# DnaJ homolog subfamily B member 1 (DNAJB1) in Bos taurus

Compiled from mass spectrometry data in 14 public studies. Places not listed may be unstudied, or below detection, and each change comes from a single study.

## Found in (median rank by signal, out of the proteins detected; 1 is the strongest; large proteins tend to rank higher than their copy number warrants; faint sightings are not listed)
- rumen epithelium  rank 640 of 3000 (1 study)
- testis  rank 1000 of 4400 (1 study)
- embryo  rank 670 of 1700 (1 study)
- soft palate epithelial cells (Bos taurus with Foot-and-mouth disease virus)  rank 1000 of 2400 (1 study)
- MDBK cells (Bos taurus with Caprine alphaherpesvirus 1)  rank 1200 of 3100 (1 study)
- myoblasts  rank 1600 of 4800 (1 study)
- MDBK cells  rank 1300 of 3100 (1 study)
- blastocyst  rank 1100 of 2200 (2 studies, 1000 to 1100)
- arcuate nucleus  rank 1600 of 4300 (1 study)
- anterior pituitary  rank 1600 of 3800 (1 study)
- kidney  rank 2000 of 5200 (1 study)
- sperm  rank 1500 of 2500 (1 study)
- submandibular gland  rank 2200 of 3100 (1 study)
- granulosa cells  rank 2500 of 4100 (1 study)